Oryza sativa LOC_Os03g04240 – glutathione transferase [Q8H8D8]

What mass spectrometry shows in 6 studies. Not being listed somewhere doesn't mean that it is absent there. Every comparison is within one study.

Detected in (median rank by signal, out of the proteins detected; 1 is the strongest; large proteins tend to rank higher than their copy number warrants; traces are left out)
- shoot (Oryza sativa with Rhizoctonia solani): #70 of 4300 (1 study)
- shoot: #75 of 4300 (1 study)
- leaf: #240 of 4500 (4 studies, 140 to 5800)
- leaf (Oryza sativa with Schizotetranychus oryzae): #170 of 510 (1 study)
- seedling: #760 of 4200 (1 study)
- leaf (Oryza sativa with Magnaporthe oryzae): #940 of 2300 (1 study)

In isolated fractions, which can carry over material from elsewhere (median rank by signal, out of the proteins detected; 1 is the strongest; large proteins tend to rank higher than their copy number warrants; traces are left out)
- shoot, extracellular vesicles: #360 of 3900 (1 study)
- shoot, extracellular vesicles (Oryza sativa with Rhizoctonia solani): #460 of 3300 (1 study)